Title: Note:Similar to GPD1 Glycerol-3-phosphate dehydrogenase (GPD1), Yarrowia lipolytica

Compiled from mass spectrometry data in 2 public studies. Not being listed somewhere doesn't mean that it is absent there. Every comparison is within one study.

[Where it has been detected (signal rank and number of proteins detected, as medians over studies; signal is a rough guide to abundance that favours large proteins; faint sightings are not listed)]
- cultured cells | rank 260 of 4300 (2 studies, 160 to 370)

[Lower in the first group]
- 29 h vs 8 h, in Yarrowia lipolytica W29 cells in a time-course culture: 2.2-fold (n=2)
- 50 h vs 8 h, in Yarrowia lipolytica W29 cells in a time-course culture: 2-fold (n=3)